Arabidopsis thaliana At5g58770 Dehydrodolichyl diphosphate synthase 2

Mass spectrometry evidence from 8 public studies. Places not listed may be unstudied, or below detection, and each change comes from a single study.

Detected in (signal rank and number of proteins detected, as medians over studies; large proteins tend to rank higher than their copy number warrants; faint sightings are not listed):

seedling; rank 2100 of 4700 (5 studies, 1300 to 2900)
shoot; rank 2500 of 4400 (3 studies, 2000 to 2900)
whole plant; rank 5900 of 10000 (1 study)